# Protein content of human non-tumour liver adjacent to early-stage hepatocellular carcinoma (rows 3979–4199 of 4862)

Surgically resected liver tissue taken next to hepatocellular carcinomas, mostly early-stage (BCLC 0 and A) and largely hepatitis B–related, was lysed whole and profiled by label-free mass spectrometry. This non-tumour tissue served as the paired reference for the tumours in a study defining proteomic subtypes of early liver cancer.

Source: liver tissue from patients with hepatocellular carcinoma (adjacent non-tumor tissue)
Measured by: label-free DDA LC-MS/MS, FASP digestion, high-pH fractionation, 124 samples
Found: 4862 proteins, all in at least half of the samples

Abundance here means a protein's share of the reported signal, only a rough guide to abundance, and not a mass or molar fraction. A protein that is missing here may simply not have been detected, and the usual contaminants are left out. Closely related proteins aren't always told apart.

rank	gene_name	accession	name	share (ppm)	found_in
3979	RABEP2	Q9H5N1	Rab GTPase-binding effector protein 2	1.5	97/124
3980	COG7	P83436	Conserved oligomeric Golgi complex subunit 7	1.5	103/124
3981	NEU1	Q99519	Sialidase-1	1.5	105/124
3982	GNG10	P50151	Guanine nucleotide-binding protein G(I)/G(S)/G(O) subunit gamma-10	1.5	74/124
3983	NUP37	Q8NFH4	Nucleoporin Nup37	1.5	99/124
3984	EXOSC4	Q9NPD3	Exosome complex component RRP41	1.5	89/124
3985	MRPL24	Q96A35	Large ribosomal subunit protein uL24m	1.5	93/124
3986	NOTCH3	Q9UM47	Neurogenic locus notch homolog protein 3	1.5	66/124
3987	NAA50	Q9GZZ1	N-alpha-acetyltransferase 50	1.5	98/124
3988	CA3	P07451	Carbonic anhydrase 3	1.5	72/124
3989	RXRA	P19793	Retinoic acid receptor RXR-alpha	1.5	89/124
3990	SNW1	Q13573	SNW domain-containing protein 1	1.5	99/124
3991	GID8	Q9NWU2	Glucose-induced degradation protein 8 homolog	1.5	97/124
3992	TOR2A	Q5JU69	Torsin-2A	1.5	105/124
3993	ASCC2	Q9H1I8	Activating signal cointegrator 1 complex subunit 2	1.5	100/124
3994	NMT2	O60551	Glycylpeptide N-tetradecanoyltransferase 2	1.5	89/124
3995	PTPN12	Q05209	Tyrosine-protein phosphatase non-receptor type 12	1.5	98/124
3996	ILKAP	Q9H0C8	Integrin-linked kinase-associated serine/threonine phosphatase 2C	1.5	84/124
3997	CLASP2	O75122	CLIP-associating protein 2	1.5	101/124
3998	UBL5	Q9BZL1	Ubiquitin-like protein 5	1.5	71/124
3999	DNAJC10	Q8IXB1	DnaJ homolog subfamily C member 10	1.5	103/124
4000	KIAA2013	Q8IYS2	Uncharacterized protein KIAA2013	1.5	104/124
4001	EXOSC2	Q13868	Exosome complex component RRP4	1.5	103/124
4002	RPAP3	Q9H6T3	RNA polymerase II-associated protein 3	1.5	104/124
4003	GGT7	Q9UJ14	Glutathione hydrolase 7	1.5	106/124
4004	ZNRF2	Q8NHG8	E3 ubiquitin-protein ligase ZNRF2	1.5	105/124
4005	PDGFRB	P09619	Platelet-derived growth factor receptor beta	1.5	80/124
4006	NHP2	Q9NX24	H/ACA ribonucleoprotein complex subunit 2	1.5	84/124
4007	CDK13	Q14004	Cyclin-dependent kinase 13	1.5	68/124
4008	EHBP1L1	Q8N3D4	EH domain-binding protein 1-like protein 1	1.5	99/124
4009	SH2B3	Q9UQQ2	SH2B adapter protein 3	1.5	66/124
4010	OXNAD1	Q96HP4	Oxidoreductase NAD-binding domain-containing protein 1	1.5	92/124
4011	VPS52	Q8N1B4	Vacuolar protein sorting-associated protein 52 homolog	1.5	93/124
4012	MAP4K4	O95819	Mitogen-activated protein kinase kinase kinase kinase 4	1.5	99/124
4013	UBXN8	O00124	UBX domain-containing protein 8	1.5	101/124
4014	NAT10	Q9H0A0	RNA cytidine acetyltransferase	1.5	97/124
4015	CDK9	P50750	Cyclin-dependent kinase 9	1.5	107/124
4016	SCFD2	Q8WU76	Sec1 family domain-containing protein 2	1.5	97/124
4017	ZC3H7B	Q9UGR2	Zinc finger CCCH domain-containing protein 7B	1.5	96/124
4018	TIMMDC1	Q9NPL8	Complex I assembly factor TIMMDC1, mitochondrial	1.5	95/124
4019	TRIM5	Q9C035	Tripartite motif-containing protein 5	1.4	87/124
4020	UBTF	P17480	Nucleolar transcription factor 1	1.4	87/124
4021	ENAH	Q8N8S7	Protein enabled homolog	1.4	105/124
4022	DOCK1	Q14185	Dedicator of cytokinesis protein 1	1.4	106/124
4023	PRORP	O15091	Mitochondrial ribonuclease P catalytic subunit	1.4	112/124
4024	SAA4	P35542	Serum amyloid A-4 protein	1.4	86/124
4025	MRPL22	Q9NWU5	Large ribosomal subunit protein uL22m	1.4	83/124
4026	PDPK1/PDPK2P	O15530	3-phosphoinositide-dependent protein kinase 1	1.4	104/124
4027	NUB1	Q9Y5A7	NEDD8 ultimate buster 1	1.4	93/124
4028	STX18	Q9P2W9	Syntaxin-18	1.4	84/124
4029	ZBTB8OS	Q8IWT0	Protein archease	1.4	82/124
4030	FBXO6	Q9NRD1	F-box only protein 6	1.4	101/124
4031	CMPK2	Q5EBM0	UMP-CMP kinase 2, mitochondrial	1.4	89/124
4032	PLP2	Q04941	Proteolipid protein 2	1.4	65/124
4033	RNF20	Q5VTR2	E3 ubiquitin-protein ligase BRE1A	1.4	105/124
4034	FDX2	Q6P4F2	Ferredoxin-2, mitochondrial	1.4	90/124
4035	AAMDC	Q9H7C9	Mth938 domain-containing protein	1.4	73/124
4036	REEP3	Q6NUK4	Receptor expression-enhancing protein 3	1.4	94/124
4037	RPTOR	Q8N122	Regulatory-associated protein of mTOR	1.4	86/124
4038	PRXL2B	Q8TBF2	Prostamide/prostaglandin F synthase	1.4	81/124
4039	XPNPEP2	O43895	Xaa-Pro aminopeptidase 2	1.4	64/124
4040	TRIP12	Q14669	E3 ubiquitin-protein ligase TRIP12	1.4	99/124
4041	CAB39L	Q9H9S4	Calcium-binding protein 39-like	1.4	64/124
4042	SMARCE1	Q969G3	SWI/SNF-related matrix-associated actin-dependent regulator of chromatin subfamily E member 1	1.4	98/124
4043	RNF123	Q5XPI4	E3 ubiquitin-protein ligase RNF123	1.4	97/124
4044	TNFAIP8L2	Q6P589	Tumor necrosis factor alpha-induced protein 8-like protein 2	1.4	86/124
4045	APAF1	O14727	Apoptotic protease-activating factor 1	1.4	98/124
4046	GPD1L	Q8N335	Glycerol-3-phosphate dehydrogenase 1-like protein	1.4	95/124
4047	CTBS	Q01459	Di-N-acetylchitobiase	1.4	94/124
4048	PALM	O75781	Paralemmin-1	1.4	97/124
4049	ORMDL2	Q53FV1	ORM1-like protein 2	1.4	81/124
4050	RILP	Q96NA2	Rab-interacting lysosomal protein	1.4	83/124
4051	NUDCD1	Q96RS6	NudC domain-containing protein 1	1.4	99/124
4052	GAR1	Q9NY12	H/ACA ribonucleoprotein complex subunit 1	1.4	78/124
4053	MRPS24	Q96EL2	Small ribosomal subunit protein uS3m	1.4	95/124
4054	GABPA	Q06546	GA-binding protein alpha chain	1.4	95/124
4055	THOC2	Q8NI27	THO complex subunit 2	1.4	106/124
4056	KIF1C	O43896	Kinesin-like protein KIF1C	1.4	101/124
4057	RRAGA/RRAGB	Q7L523	Ras-related GTP-binding protein A	1.4	82/124
4058	RIMOC1	A6NDU8	RAB7A-interacting MON1-CCZ1 complex subunit 1	1.4	83/124
4059	RAB23	Q9ULC3	Ras-related protein Rab-23	1.4	98/124
4060	ALG3	Q92685	Dol-P-Man:Man(5)GlcNAc(2)-PP-Dol alpha-1,3-mannosyltransferase	1.4	71/124
4061	ABHD15	Q6UXT9	Protein ABHD15	1.4	80/124
4062	THTPA	Q9BU02	Thiamine-triphosphatase	1.3	97/124
4063	NAT1	P18440	Arylamine N-acetyltransferase 1	1.3	103/124
4064	FTSJ3	Q8IY81	pre-rRNA 2'-O-ribose RNA methyltransferase FTSJ3	1.3	97/124
4065	CMC1	Q7Z7K0	COX assembly mitochondrial protein homolog	1.3	81/124
4066	BAIAP2L1	Q9UHR4	BAR/IMD domain-containing adapter protein 2-like 1	1.3	90/124
4067	OGN	P20774	Mimecan	1.3	83/124
4068	LGALSL	Q3ZCW2	Galectin-related protein	1.3	86/124
4069	CHKB	Q9Y259	Choline/ethanolamine kinase	1.3	91/124
4070	TJP3	O95049	Tight junction protein ZO-3	1.3	96/124
4071	MRPL9	Q9BYD2	Large ribosomal subunit protein bL9m	1.3	91/124
4072	EPB41L1	Q9H4G0	Band 4.1-like protein 1	1.3	88/124
4073	VARS2	Q5ST30	Valine--tRNA ligase, mitochondrial	1.3	91/124
4074	BOK	Q9UMX3	Bcl-2-related ovarian killer protein	1.3	87/124
4075	UBE3C	Q15386	Ubiquitin-protein ligase E3C	1.3	97/124
4076	CDK2	P24941	Cyclin-dependent kinase 2	1.3	98/124
4077	TMEM63A	O94886	Mechanosensitive cation channel TMEM63A	1.3	93/124
4078	INPP5K	Q9BT40	Inositol polyphosphate 5-phosphatase K	1.3	106/124
4079	HAT1	O14929	Histone acetyltransferase type B catalytic subunit	1.3	88/124
4080	XPO5	Q9HAV4	Exportin-5	1.3	102/124
4081	DNAAF5	Q86Y56	Dynein axonemal assembly factor 5	1.3	76/124
4082	CHMP1A	Q9HD42	Charged multivesicular body protein 1a	1.3	103/124
4083	FKBP7	Q9Y680	Peptidyl-prolyl cis-trans isomerase FKBP7	1.3	84/124
4084	BAG3	O95817	BAG family molecular chaperone regulator 3	1.3	101/124
4085	ERGIC2	Q96RQ1	Endoplasmic reticulum-Golgi intermediate compartment protein 2	1.3	75/124
4086	MSR1	P21757	Macrophage scavenger receptor types I and II	1.3	105/124
4087	CSTF2T	Q9H0L4	Cleavage stimulation factor subunit 2 tau variant	1.3	87/124
4088	TRA2A	Q13595	Transformer-2 protein homolog alpha	1.3	85/124
4089	MRPL15	Q9P015	Large ribosomal subunit protein uL15m	1.3	101/124
4090	VAMP5	O95183	Vesicle-associated membrane protein 5	1.3	76/124
4091	ASPA	P45381	Aspartoacylase	1.3	89/124
4092	MTSS2	Q765P7	Protein MTSS 2	1.3	96/124
4093	LTBP1	Q14766	Latent-transforming growth factor beta-binding protein 1	1.3	93/124
4094	MLST8	Q9BVC4	Target of rapamycin complex subunit LST8	1.3	102/124
4095	GBP2	P32456	Guanylate-binding protein 2	1.3	78/124
4096	MRPS16	Q9Y3D3	Small ribosomal subunit protein bS16m	1.3	79/124
4097	AIDA	Q96BJ3	Axin interactor, dorsalization-associated protein	1.3	84/124
4098	MRPS2	Q9Y399	Small ribosomal subunit protein uS2m	1.3	82/124
4099	TRAPPC6B	Q86SZ2	Trafficking protein particle complex subunit 6B	1.3	96/124
4100	MRPL40	Q9NQ50	Large ribosomal subunit protein mL40	1.3	73/124
4101	GOLT1B	Q9Y3E0	Vesicle transport protein GOT1B	1.3	89/124
4102	COMMD7	Q86VX2	COMM domain-containing protein 7	1.3	84/124
4103	LSM12	Q3MHD2	Protein LSM12	1.3	73/124
4104	OLFML1	Q6UWY5	Olfactomedin-like protein 1	1.3	86/124
4105	ACYP2	P14621	Acylphosphatase-2	1.3	77/124
4106	Mgu	P10746	Uroporphyrinogen-III synthase	1.3	93/124
4107	DHRSX	Q8N5I4	Polyprenol dehydrogenase	1.3	91/124
4108	MRPL47	Q9HD33	Large ribosomal subunit protein uL29m	1.3	91/124
4109	DSC2	Q02487	Desmocollin-2	1.3	90/124
4110	OSGEPL1	Q9H4B0	tRNA N6-adenosine threonylcarbamoyltransferase, mitochondrial	1.3	102/124
4111	BAG1	Q99933	BAG family molecular chaperone regulator 1	1.3	89/124
4112	SLC35A3	Q9Y2D2	UDP-N-acetylglucosamine transporter	1.3	79/124
4113	NUP58	Q9BVL2	Nucleoporin p58/p45	1.2	91/124
4114	CUX1	Q13948	Protein CASP	1.2	100/124
4115	MRRF	Q96E11	Ribosome-recycling factor, mitochondrial	1.2	85/124
4116	MAP1B	P46821	Microtubule-associated protein 1B	1.2	88/124
4117	CNOT9	Q92600	CCR4-NOT transcription complex subunit 9	1.2	91/124
4118	VWA5A	O00534	von Willebrand factor A domain-containing protein 5A	1.2	92/124
4119	THG1L	Q9NWX6	Probable tRNA(His) guanylyltransferase	1.2	89/124
4120	APP	P05067	Amyloid-beta precursor protein	1.2	87/124
4121	FBXO7	Q9Y3I1	F-box only protein 7	1.2	75/124
4122	PIK3C3	Q8NEB9	Phosphatidylinositol 3-kinase catalytic subunit type 3	1.2	96/124
4123	GXYLT1	Q4G148	Glucoside xylosyltransferase 1	1.2	107/124
4124	CD163L1	Q9NR16	Scavenger receptor cysteine-rich type 1 protein M160	1.2	63/124
4125	MBOAT7	Q96N66	Membrane-bound acylglycerophosphatidylinositol O-acyltransferase MBOAT7	1.2	85/124
4126	NRBP2	Q9NSY0	Nuclear receptor-binding protein 2	1.2	85/124
4127	MRPS23	Q9Y3D9	Small ribosomal subunit protein mS23	1.2	89/124
4128	RAB33B	Q9H082	Ras-related protein Rab-33B	1.2	79/124
4129	EIF4EBP1	Q13541	Eukaryotic translation initiation factor 4E-binding protein 1	1.2	81/124
4130	ABI3	Q9P2A4	ABI gene family member 3	1.2	93/124
4131	POGLUT1	Q8NBL1	Protein O-glucosyltransferase 1	1.2	84/124
4132	SASH3	O75995	SAM and SH3 domain-containing protein 3	1.2	88/124
4133	TRIR	Q9BQ61	Telomerase RNA component interacting RNase	1.2	71/124
4134	EPX	P11678	Eosinophil peroxidase	1.2	76/124
4135	ALKBH7	Q9BT30	Alpha-ketoglutarate-dependent dioxygenase alkB homolog 7, mitochondrial	1.2	95/124
4136	VPS50	Q96JG6	Syndetin	1.2	95/124
4137	STARD3	Q14849	StAR-related lipid transfer protein 3	1.2	103/124
4138	CALCOCO2	Q13137	Calcium-binding and coiled-coil domain-containing protein 2	1.2	93/124
4139	PSMG3	Q9BT73	Proteasome assembly chaperone 3	1.2	87/124
4140	PTBP3	O95758	Polypyrimidine tract-binding protein 3	1.2	79/124
4141	CHM	P24386	Rab proteins geranylgeranyltransferase component A 1	1.2	99/124
4142	SLFN5	Q08AF3	Schlafen family member 5	1.2	82/124
4143	TRAPPC11	Q7Z392	Trafficking protein particle complex subunit 11	1.2	93/124
4144	BAD	Q92934	Bcl2-associated agonist of cell death	1.2	92/124
4145	POLR2C	P19387	DNA-directed RNA polymerase II subunit RPB3	1.2	90/124
4146	VPS37A	Q8NEZ2	Vacuolar protein sorting-associated protein 37A	1.2	100/124
4147	OSTC	Q9NRP0	Oligosaccharyltransferase complex subunit OSTC	1.2	81/124
4148	MRPL57	Q9BQC6	Large ribosomal subunit protein mL63	1.2	90/124
4149	MASP2	O00187	Mannan-binding lectin serine protease 2	1.2	105/124
4150	HDAC10	Q969S8	Polyamine deacetylase HDAC10	1.2	92/124
4151	SMARCA5	O60264	SWI/SNF-related matrix-associated actin-dependent regulator of chromatin subfamily A member 5	1.2	96/124
4152	PELP1	Q8IZL8	Proline-, glutamic acid- and leucine-rich protein 1	1.2	103/124
4153	SLC66A2	Q8N2U9	Solute carrier family 66 member 2	1.2	95/124
4154	ARRB2	P32121	Beta-arrestin-2	1.2	94/124
4155	PFDN1	O60925	Prefoldin subunit 1	1.2	87/124
4156	MYADM	Q96S97	Myeloid-associated differentiation marker	1.2	85/124
4157	PEX16	Q9Y5Y5	Peroxisomal membrane protein PEX16	1.2	95/124
4158	ERO1B	Q86YB8	ERO1-like protein beta	1.2	92/124
4159	ZRANB2	O95218	Zinc finger Ran-binding domain-containing protein 2	1.2	79/124
4160	CCZ1/CCZ1B	P86791	Vacuolar fusion protein CCZ1 homolog	1.2	87/124
4161	PDE3B	Q13370	cGMP-inhibited 3',5'-cyclic phosphodiesterase 3B	1.2	93/124
4162	CASP10	Q92851	Caspase-10	1.2	106/124
4163	RAD21	O60216	Double-strand-break repair protein rad21 homolog	1.2	81/124
4164	PLOD2	O00469	Procollagen-lysine,2-oxoglutarate 5-dioxygenase 2	1.2	101/124
4165	SERPINA11	Q86U17	Serpin A11	1.2	88/124
4166	MRPL48	Q96GC5	Large ribosomal subunit protein mL48	1.2	88/124
4167	CPTP	Q5TA50	Ceramide-1-phosphate transfer protein	1.2	79/124
4168	RHBDD1	Q8TEB9	Rhomboid-related protein 4	1.2	87/124
4169	CD68	P34810	Macrosialin	1.2	86/124
4170	WASHC3	Q9Y3C0	WASH complex subunit 3	1.2	73/124
4171	NHEJ1	Q9H9Q4	Non-homologous end-joining factor 1	1.2	90/124
4172	THNSL2	Q86YJ6	Threonine synthase-like 2	1.2	73/124
4173	EMC8	O43402	ER membrane protein complex subunit 8	1.2	84/124
4174	UPF2	Q9HAU5	Regulator of nonsense transcripts 2	1.1	92/124
4175	PPP4R1	Q8TF05	Serine/threonine-protein phosphatase 4 regulatory subunit 1	1.1	106/124
4176	MRPL21	Q7Z2W9	Large ribosomal subunit protein bL21m	1.1	82/124
4177	PATL1	Q86TB9	Protein PAT1 homolog 1	1.1	96/124
4178	PEX1	O43933	Peroxisomal ATPase PEX1	1.1	94/124
4179	EPCAM	P16422	Epithelial cell adhesion molecule	1.1	73/124
4180	TSC22D4	Q9Y3Q8	TSC22 domain family protein 4	1.1	69/124
4181	GLA	P06280	Alpha-galactosidase A	1.1	90/124
4182	CNOT7	Q9UIV1	CCR4-NOT transcription complex subunit 7	1.1	90/124
4183	CWF19L1	Q69YN2	CWF19-like protein 1	1.1	96/124
4184	LIN7A	O14910	Protein lin-7 homolog A	1.1	84/124
4185	APOC4	P55056	Apolipoprotein C-IV	1.1	77/124
4186	RBM26	Q5T8P6	RNA-binding protein 26	1.1	93/124
4187	CSTF2	P33240	Cleavage stimulation factor subunit 2	1.1	86/124
4188	SELENOP	P49908	Selenoprotein P	1.1	80/124
4189	RBBP5	Q15291	Retinoblastoma-binding protein 5	1.1	100/124
4190	FCN2	Q15485	Ficolin-2	1.1	68/124
4191	LCP2	Q13094	Lymphocyte cytosolic protein 2	1.1	83/124
4192	SLC35E1	Q96K37	Solute carrier family 35 member E1	1.1	107/124
4193	KDM1A	O60341	Lysine-specific histone demethylase 1A	1.1	100/124
4194	SCAF4	O95104	SR-related and CTD-associated factor 4	1.1	86/124
4195	CDH5	P33151	Cadherin-5	1.1	89/124
4196	CPSF2	Q9P2I0	Cleavage and polyadenylation specificity factor subunit 2	1.1	88/124
4197	NUP188	Q5SRE5	Nucleoporin NUP188	1.1	107/124
4198	VPS11	Q9H270	Vacuolar protein sorting-associated protein 11 homolog	1.1	86/124
4199	SYNPO2	Q9UMS6	Synaptopodin-2	1.1	73/124